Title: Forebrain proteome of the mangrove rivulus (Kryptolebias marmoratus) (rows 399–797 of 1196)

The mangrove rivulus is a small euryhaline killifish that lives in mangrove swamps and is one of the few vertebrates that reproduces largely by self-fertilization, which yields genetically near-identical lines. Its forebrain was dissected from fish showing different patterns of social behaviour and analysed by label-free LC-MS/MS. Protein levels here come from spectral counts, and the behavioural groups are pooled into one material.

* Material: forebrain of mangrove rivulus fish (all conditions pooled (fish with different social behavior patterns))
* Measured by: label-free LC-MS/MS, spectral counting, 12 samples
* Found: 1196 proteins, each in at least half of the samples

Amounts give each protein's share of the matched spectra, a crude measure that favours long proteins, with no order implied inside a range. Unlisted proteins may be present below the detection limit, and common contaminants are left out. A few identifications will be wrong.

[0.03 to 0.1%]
* XP_017259534.1 delta-1-pyrroline-5-carboxylate dehydrogenase, mitochondrial isoform X2
* XP_017259680.1 dynein light chain roadblock-type 1
* XP_017259713.1
* XP_017260194.1 cytochrome c oxidase subunit 7A2, mitochondrial-like
* XP_017260228.1 receptor-type tyrosine-protein phosphatase N2-like, partial
* XP_017261111.1 cytochrome c oxidase subunit 5A, mitochondrial-like
* XP_017261157.1 succinyl-CoA ligase
* XP_017261371.1
* XP_017261611.1 dnaJ homolog subfamily A member 2
* XP_017261618.1
* XP_017261637.1 endoplasmin
* XP_017261762.1
* XP_017261790.1 protein CDV3 homolog isoform X2
* XP_017262346.1 calreticulin-like
* XP_017262684.1 ELAV-like protein 4 isoform X7
* XP_017262755.1 elongation factor 2-like
* XP_017262784.1 cytochrome b-c1 complex subunit 6, mitochondrial-like
* XP_017262882.1 plasminogen activator inhibitor 1 RNA-binding protein-like isoform X2
* XP_017262900.1 peroxiredoxin-6-like
* XP_017263027.1 60S ribosomal protein L28
* XP_017263318.1 60S ribosomal protein L7a, partial
* XP_017263319.1 creatine kinase B-type
* XP_017263357.1 beta-centractin
* XP_017263414.1 lysosome membrane protein 2 isoform X1
* XP_017263491.1 cleavage stimulation factor subunit 2 isoform X1
* XP_017263503.1 caM kinase-like vesicle-associated protein
* XP_017263740.1 UBX domain-containing protein 1
* XP_017263956.1 RNA-binding motif protein, X chromosome
* XP_017264181.1
* XP_017264353.1 protein phosphatase 1 regulatory subunit 1A
* XP_017264409.1 vesicle-associated membrane protein-associated protein B/C-like
* XP_017264485.1 SNW domain-containing protein 1 isoform X2
* XP_017264509.1 ubiquitin-like protein fubi and ribosomal protein S30
* XP_017264680.1 heterogeneous nuclear ribonucleoprotein U
* XP_017264802.1
* XP_017265014.1 membrane-associated guanylate kinase, WW and PDZ domain-containing protein 1-like isoform X8
* XP_017265020.1 IQ motif and SEC7 domain-containing protein 1 isoform X5
* XP_017265249.1 dnaJ homolog subfamily C member 5-like isoform X1
* XP_017265499.1 succinate dehydrogenase [ubiquinone] flavoprotein subunit, mitochondrial
* XP_017265579.1 60S ribosomal protein L8
* XP_017265970.1
* XP_017266099.1 A-kinase anchor protein 2-like isoform X5
* XP_017266162.1 uncharacterized protein LOC108232708 isoform X1
* XP_017266564.1 thioredoxin domain-containing protein 12
* XP_017266590.1 glucagon family neuropeptides-like isoform X1
* XP_017266650.1 NADH dehydrogenase [ubiquinone] flavoprotein 2, mitochondrial
* XP_017266660.1 serine--tRNA ligase, cytoplasmic
* XP_017266935.1 MICOS complex subunit mic25a-like isoform X1
* XP_017266985.1 40S ribosomal protein S16
* XP_017267031.1
* XP_017267039.1
* XP_017267103.1
* XP_017267532.1 T-complex protein 1 subunit alpha
* XP_017267570.1 secretory carrier-associated membrane protein 1-like
* XP_017267599.1 putative aminopeptidase W07G4.4
* XP_017267664.1 uncharacterized HIT-like protein Synpcc7942_1390
* XP_017267783.1 septin-5 isoform X1
* XP_017267786.1 60S ribosomal protein L6
* XP_017268135.1 protocadherin-1-like
* XP_017268427.1
* XP_017268683.1
* XP_017268886.1 NADH dehydrogenase [ubiquinone] 1 alpha subcomplex subunit 7
* XP_017269382.1
* XP_017269581.1 cytoplasmic dynein 1 heavy chain 1 isoform X1
* XP_017270023.1 ELAV-like protein 1 isoform X3
* XP_017270033.1 cytochrome c oxidase subunit 6A, mitochondrial
* XP_017270065.1 ran-specific GTPase-activating protein
* XP_017270194.1 low molecular weight neuronal intermediate filament-like
* XP_017270281.1
* XP_017270762.1 40S ribosomal protein S19
* XP_017270917.1 flotillin-1-like
* XP_017271870.1 nectin-1 isoform X5
* XP_017272090.1 WW domain-binding protein 11
* XP_017272107.1 polymerase delta-interacting protein 3
* XP_017272163.1
* XP_017272180.1 dihydrolipoyllysine-residue succinyltransferase component of 2-oxoglutarate dehydrogenase complex, mitochondrial-like
* XP_017272213.1 interleukin enhancer-binding factor 3 isoform X2
* XP_017272265.1 ATP synthase subunit f, mitochondrial
* XP_017272983.1 neuronal membrane glycoprotein M6-a
* XP_017272986.1 alcohol dehydrogenase class-3
* XP_017273011.1 heterogeneous nuclear ribonucleoprotein A0-like
* XP_017273128.1 ATP synthase subunit epsilon, mitochondrial
* XP_017273311.1 band 4.1-like protein 1 isoform X2
* XP_017273316.1 sodium-dependent neutral amino acid transporter SLC6A17
* XP_017273608.1
* XP_017273674.1 phosphatidylinositol transfer protein alpha isoform
* XP_017273680.1 60S ribosomal protein L23a
* XP_017273854.1 NHP2-like protein 1
* XP_017274032.1 liprin-alpha-3-like
* XP_017274184.1 tropomyosin alpha-1 chain-like isoform X3
* XP_017274277.1 26S protease regulatory subunit 6A
* XP_017274412.1 metallothionein
* XP_017274494.1 cadherin-13
* XP_017275096.1 cytosolic non-specific dipeptidase
* XP_017275497.1 40S ribosomal protein S25
* XP_017275786.1 abl interactor 1-like isoform X1
* XP_017275988.1
* XP_017276022.1
* XP_017276049.1 phosphoglucomutase-1
* XP_017276092.1 pyridoxal kinase-like isoform X1
* XP_017276445.1 60S ribosomal protein L14
* XP_017276584.1 acyl-CoA-binding protein
* XP_017277414.1 parvalbumin beta-like
* XP_017278238.1 heterogeneous nuclear ribonucleoprotein A3
* XP_017278311.1 calpastatin isoform X4
* XP_017278358.1 plexin-A1 isoform X3
* XP_017278449.1 CD44 antigen isoform X1
* XP_017278781.1
* XP_017278930.1 CLIP-associating protein 2 isoform X20
* XP_017279369.1
* XP_017279670.1 heterogeneous nuclear ribonucleoprotein A/B-like
* XP_017279723.1 cytochrome c oxidase subunit 5B, mitochondrial-like
* XP_017280354.1
* XP_017280566.1 26S proteasome non-ATPase regulatory subunit 4-like
* XP_017280691.1 pro-neuropeptide Y
* XP_017280765.1
* XP_017280887.1 tubulin beta-4B chain-like
* XP_017281182.1 dihydropyrimidinase-related protein 1-like isoform X1
* XP_017281580.1 ubiquitin-conjugating enzyme E2 variant 2
* XP_017281850.1 cytoplasmic dynein 1 light intermediate chain 1-like
* XP_017281864.1 L-lactate dehydrogenase B chain
* XP_017282194.1 cytochrome b-c1 complex subunit 7
* XP_017282299.1 protachykinin-1
* XP_017282355.1 long-chain specific acyl-CoA dehydrogenase, mitochondrial
* XP_017282487.1
* XP_017282502.1 splicing factor 1
* XP_017282508.1 bolA-like protein 2
* XP_017282593.1 pre-mRNA-processing factor 19
* XP_017282928.1
* XP_017283052.1 transcription factor BTF3
* XP_017283074.1 cytochrome c oxidase subunit 6B1-like
* XP_017283116.1 nectin-2-like isoform X2
* XP_017283166.1 voltage-dependent calcium channel gamma-4 subunit-like
* XP_017283169.1 epsin-1-like
* XP_017283539.1 T-complex protein 1 subunit eta
* XP_017283590.1 hematological and neurological expressed 1-like protein
* XP_017283658.1 rho GDP-dissociation inhibitor 1
* XP_017283745.1 GTP-binding nuclear protein Ran
* XP_017283819.1
* XP_017283859.1 protein FAM171A2
* XP_017284056.1 brevican core protein-like
* XP_017284823.1
* XP_017285034.1 ATP-dependent 6-phosphofructokinase, platelet type isoform X4
* XP_017285087.1 T-complex protein 1 subunit gamma
* XP_017285501.1 catalase
* XP_017285541.1 60S ribosomal protein L31, partial
* XP_017285582.1 NADH-ubiquinone oxidoreductase 75 kDa subunit, mitochondrial
* XP_017285766.1
* XP_017286125.1
* XP_017286406.1
* XP_017286447.1 myosin light polypeptide 6-like
* XP_017286556.1 40S ribosomal protein S3
* XP_017286958.1 cytochrome c oxidase subunit 6C-1
* XP_017287255.1 histidine triad nucleotide-binding protein 1
* XP_017287466.1 neuronal migration protein doublecortin
* XP_017288166.1 eukaryotic translation initiation factor 4E-binding protein 2
* XP_017288255.1 gap junction alpha-1 protein
* XP_017288665.1 apoptotic chromatin condensation inducer in the nucleus-like
* XP_017288789.1 RNA-binding protein 8A
* XP_017288995.1 40S ribosomal protein S11
* XP_017289182.1
* XP_017289520.1 lamin-B1
* XP_017289710.1
* XP_017289754.1 fibroblast growth factor-binding protein 2-like
* XP_017289873.1 ras-associated and pleckstrin homology domains-containing protein 1-like
* XP_017290013.1 neuronal membrane glycoprotein M6-b-like
* XP_017290139.1 cytochrome c oxidase subunit 7A-related protein, mitochondrial
* XP_017290262.1 60S ribosomal protein L19
* XP_017290422.1 urocortin
* XP_017290504.1 cytochrome c oxidase subunit NDUFA4-like
* XP_017290657.1 tubulin polymerization-promoting protein family member 3-like, partial
* XP_017290722.1
* XP_017290951.1
* XP_017291184.1 UV excision repair protein RAD23 homolog A
* XP_017291392.1 SAP domain-containing ribonucleoprotein
* XP_017291602.1 uncharacterized protein KIAA1143 homolog
* XP_017292044.1 EF-hand domain-containing protein D1-like
* XP_017292096.1 dynamin-1-like isoform X2
* XP_017292492.1 peptidyl-prolyl cis-trans isomerase B
* XP_017292532.1 nucleoside diphosphate kinase B-like
* XP_017292743.1
* XP_017292873.1 alpha-actinin-4 isoform X2
* XP_017293208.1 epidermal growth factor receptor substrate 15-like 1
* XP_017293295.1 ADP/ATP translocase 2-like
* XP_017293482.1 flotillin-2-like
* XP_017294305.1
* XP_017294326.1
* XP_017294377.1 aldehyde dehydrogenase, mitochondrial
* XP_017294424.1 translation machinery-associated protein 7
* XP_017294714.1 voltage-dependent anion-selective channel protein 2-like
* XP_017295301.1 lamin-B2
* XP_017295855.1 T-complex protein 1 subunit beta
* XP_017295880.1
* XP_017296095.1 amphiphysin isoform X4
* XP_017296464.1 60S ribosomal protein L22 isoform X2
* XP_017296551.1 eukaryotic translation initiation factor 3 subunit A isoform X1
* XP_017296589.1 programmed cell death protein 5
* XP_017297318.1 calcium/calmodulin-dependent protein kinase type II subunit alpha

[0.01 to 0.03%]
* NP_510972.1 cytochrome c oxidase subunit II (mitochondrion)
* XP_017259420.1 guanine nucleotide-binding protein G(o) subunit alpha
* XP_017259837.1
* XP_017259948.1
* XP_017260427.1 CD59 glycoprotein
* XP_017260691.1 GRIP1-associated protein 1-like, partial
* XP_017260725.1 40S ribosomal protein S4, X isoform, partial
* XP_017261229.1 zona pellucida sperm-binding protein 3-like
* XP_017261319.1 sulfide:quinone oxidoreductase, mitochondrial
* XP_017261572.1
* XP_017261748.1 peptidyl-prolyl cis-trans isomerase FKBP4
* XP_017261842.1
* XP_017262148.1 poly(U)-binding-splicing factor PUF60 isoform X1
* XP_017262250.1
* XP_017262355.1
* XP_017262907.1 dual specificity mitogen-activated protein kinase kinase 2
* XP_017263014.1 endothelial differentiation-related factor 1
* XP_017263045.1 S-methyl-5'-thioadenosine phosphorylase isoform X2
* XP_017263554.1
* XP_017263715.1
* XP_017263895.1 TAR DNA-binding protein 43-like
* XP_017263927.1 ras GTPase-activating protein-binding protein 2 isoform X1
* XP_017263949.1 A-kinase anchor protein 8-like isoform X1
* XP_017264079.1 40S ribosomal protein S6
* XP_017264168.1 solute carrier family 12 member 5-like isoform X2
* XP_017264488.1 proteasome subunit alpha type-6 isoform X1
* XP_017264681.1 1-phosphatidylinositol 4,5-bisphosphate phosphodiesterase beta-1-like
* XP_017264768.1 methylmalonate-semialdehyde dehydrogenase [acylating], mitochondrial-like
* XP_017264803.1 neuronal pentraxin receptor
* XP_017265117.1
* XP_017265218.1
* XP_017265544.1 protein TFG isoform X2
* XP_017265596.1 ATP-dependent (S)-NAD(P)H-hydrate dehydratase isoform X1
* XP_017266323.1
* XP_017266516.1 cell adhesion molecule 3-like isoform X1
* XP_017266566.1 vesicle-associated membrane protein-associated protein A
* XP_017266573.1 V-type proton ATPase subunit H isoform X1
* XP_017266960.1 ATP synthase subunit gamma, mitochondrial isoform X1
* XP_017267008.1 NADH dehydrogenase [ubiquinone] 1 alpha subcomplex subunit 12
* XP_017267157.1
* XP_017267217.1 clusterin
* XP_017267449.1
* XP_017267757.1 NADH dehydrogenase [ubiquinone] iron-sulfur protein 4, mitochondrial
* XP_017267824.1 28S ribosomal protein S36, mitochondrial
* XP_017267969.1 carbonic anhydrase 4
* XP_017267981.1 heat shock protein beta-1
* XP_017268136.1
* XP_017268151.1 barrier-to-autointegration factor
* XP_017268268.1 enoyl-CoA hydratase, mitochondrial
* XP_017268583.1 protein LYRIC-like
* XP_017268703.1
* XP_017268719.1 14-3-3 protein zeta/delta
* XP_017269015.1 26S proteasome non-ATPase regulatory subunit 1
* XP_017269388.1
* XP_017269438.1 homer protein homolog 1-like isoform X1
* XP_017270472.1 chromobox protein homolog 5
* XP_017270475.1 40S ribosomal protein S20
* XP_017270742.1
* XP_017270782.1 apolipoprotein C-I
* XP_017271015.1
* XP_017271068.1
* XP_017271127.1 LOW QUALITY PROTEIN: epsin-1-like
* XP_017271522.1
* XP_017272080.1
* XP_017272289.1 neuronal pentraxin-2-like
* XP_017272583.1 annexin A1
* XP_017272727.1 non-POU domain-containing octamer-binding protein
* XP_017272728.1
* XP_017272870.1 dihydropteridine reductase
* XP_017273224.1
* XP_017273317.1
* XP_017273333.1 AMP deaminase 2 isoform X1
* XP_017273366.1 glutathione S-transferase Mu 3-like
* XP_017273644.1 pyruvate dehydrogenase E1 component subunit alpha, mitochondrial-like
* XP_017273760.1
* XP_017273977.1
* XP_017273990.1 SH3 and multiple ankyrin repeat domains protein 1-like isoform X1
* XP_017274313.1 heterogeneous nuclear ribonucleoprotein H3 isoform X2
* XP_017274836.1 glia maturation factor beta
* XP_017275021.1 fatty acid-binding protein, heart-like
* XP_017275282.1 transcriptional activator protein Pur-alpha
* XP_017275359.1
* XP_017275465.1 glutathione S-transferase A-like
* XP_017275848.1 profilin-2-like isoform X1
* XP_017275888.1 UPF0690 protein C1orf52 homolog
* XP_017276012.1 putative tyrosine-protein phosphatase auxilin isoform X1
* XP_017276325.1 apoptotic chromatin condensation inducer in the nucleus
* XP_017276353.1 catenin delta-2 isoform X5
* XP_017276543.1
* XP_017276723.1 T-complex protein 1 subunit zeta
* XP_017276955.1 protein PRRC2A
* XP_017276966.1 cysteine-rich protein 2-like isoform X1
* XP_017277107.1 trifunctional enzyme subunit alpha, mitochondrial
* XP_017277417.1 G-protein coupled receptor family C group 5 member B isoform X2
* XP_017277453.1 TOM1-like protein 2 isoform X3
* XP_017277611.1 phospholipid hydroperoxide glutathione peroxidase, mitochondrial-like
* XP_017278407.1 neuroendocrine convertase 1
* XP_017278630.1 MICOS complex subunit MIC60
* XP_017279251.1 MAP7 domain-containing protein 1 isoform X4
* XP_017279335.1 tubulin alpha chain-like
* XP_017279535.1 thymosin beta-15B
* XP_017279690.1 heat shock 70 kDa protein 4
* XP_017279855.1 interferon regulatory factor 2-binding protein 2 isoform X1
* XP_017280504.1 synaptic vesicle glycoprotein 2A-like
* XP_017280635.1 cytochrome b-c1 complex subunit 1, mitochondrial-like
* XP_017280704.1 14-3-3 protein beta/alpha-B-like
* XP_017280734.1 catenin beta-1-like
* XP_017280863.1
* XP_017280925.1
* XP_017281090.1 LOW QUALITY PROTEIN: complement C3-like
* XP_017281181.1 sialic acid synthase-like
* XP_017281291.1
* XP_017281392.1 dnaJ homolog subfamily A member 2
* XP_017281550.1 40S ribosomal protein S5
* XP_017281697.1 pinin isoform X1
* XP_017281710.1 tumor protein D54-like
* XP_017281759.1 ubiquitin-like-conjugating enzyme ATG3
* XP_017281868.1 rho GTPase-activating protein 1
* XP_017282186.1
* XP_017282428.1 actin-related protein 3
* XP_017282472.1 RNA-binding protein 4.1-like
* XP_017282531.1 reticulon-3-like isoform X3
* XP_017282704.1 fructose-bisphosphate aldolase B
* XP_017282941.1 60S ribosomal protein L17
* XP_017282968.1 dematin-like
* XP_017283603.1 elongation factor Tu, mitochondrial
* XP_017283636.1
* XP_017283780.1 elongation factor 1-gamma
* XP_017283912.1 phosphatidylinositol 5-phosphate 4-kinase type-2 alpha isoform X1
* XP_017283979.1 sorcin
* XP_017284051.1 growth arrest-specific protein 7-like
* XP_017284274.1 protein PRRC2C isoform X2
* XP_017284504.1 60S ribosomal protein L9
* XP_017284507.1 serine/threonine-protein phosphatase 2A 65 kDa regulatory subunit A beta isoform
* XP_017284790.1 eukaryotic translation initiation factor 3 subunit G
* XP_017285282.1 SH3 and multiple ankyrin repeat domains protein 2
* XP_017285362.1 death-associated protein 1
* XP_017285663.1 radixin
* XP_017285738.1 RNA-binding protein 4B-like
* XP_017285804.1 actin-binding LIM protein 2 isoform X1
* XP_017286129.1
* XP_017286168.1 glucocorticoid-induced transcript 1 protein-like, partial
* XP_017286173.1 chromatin target of PRMT1 protein
* XP_017286184.1 protein phosphatase 1 regulatory subunit 11
* XP_017286186.1
* XP_017286357.1 60S ribosomal protein L10a
* XP_017286391.1 actin, cytoplasmic 2
* XP_017286470.1 elongation factor 1-alpha 1
* XP_017286551.1 heterogeneous nuclear ribonucleoprotein U-like protein 1
* XP_017286772.1 histone H1-like
* XP_017287034.1 fish-egg lectin-like
* XP_017287118.1
* XP_017287350.1 polymerase I and transcript release factor-like
* XP_017287477.1 WD repeat-containing protein 44
* XP_017287527.1 protein NDRG2-like
* XP_017287610.1
* XP_017288397.1
* XP_017288807.1 synaptic vesicle glycoprotein 2A
* XP_017288848.1 coiled-coil-helix-coiled-coil-helix domain-containing protein 2
* XP_017289203.1 glutamine synthetase-like isoform X2
* XP_017289842.1
* XP_017290512.1 CREB-regulated transcription coactivator 3 isoform X3
* XP_017291170.1 60S ribosomal protein L36
* XP_017291209.1 guanine nucleotide-binding protein G(I)/G(S)/G(O) subunit gamma-13
* XP_017291814.1 60S ribosomal protein L11
* XP_017291863.1 cartilage acidic protein 1-like
* XP_017292292.1 proteasome subunit alpha type-1
* XP_017292352.1 protein disulfide-isomerase
* XP_017292434.1 guanine nucleotide-binding protein G(I)/G(S)/G(T) subunit beta-2-like
* XP_017292440.1 sodium/potassium-transporting ATPase subunit beta-2 isoform X2
* XP_017292828.1
* XP_017292879.1
* XP_017293439.1 peptidyl-prolyl cis-trans isomerase F, mitochondrial
* XP_017293716.1 protein kinase C epsilon type
* XP_017293724.1 ras and Rab interactor 2-like
* XP_017293748.1 40S ribosomal protein S7, partial
* XP_017293889.1 proline synthase co-transcribed bacterial homolog protein
* XP_017293962.1
* XP_017294077.1 tubulin-specific chaperone A
* XP_017294241.1 26S protease regulatory subunit 7
* XP_017294345.1 dehydrogenase/reductase SDR family member 12-like
* XP_017294379.1 neurabin-2-like isoform X1
* XP_017294470.1 copine-2-like, partial
* XP_017294499.1 TRAF2 and NCK-interacting protein kinase-like isoform X7
* XP_017294557.1 adenylyl cyclase-associated protein 1
* XP_017294576.1 calcium-regulated heat-stable protein 1-like
* XP_017295153.1 cortactin-binding protein 2-like, partial
* XP_017295228.1 RNA-binding protein 4B-like
* XP_017295342.1 40S ribosomal protein S17
* XP_017295577.1
* XP_017295657.1 heterogeneous nuclear ribonucleoprotein A/B-like isoform X2
* XP_017295919.1 60S ribosomal protein L12 isoform X1
* XP_017295959.1
* XP_017296166.1 synaptic vesicle membrane protein VAT-1 homolog-like
* XP_017296312.1 spectrin beta chain, non-erythrocytic 1-like isoform X1
* XP_017296648.1 tubulin alpha-1B chain-like
* XP_017297174.1
* XP_017297234.1 IQ motif and SEC7 domain-containing protein 1-like
* XP_017297612.1 vacuolar protein sorting-associated protein VTA1 homolog isoform X1
* XP_017297626.1 cell surface glycoprotein 1-like
* XP_017297668.1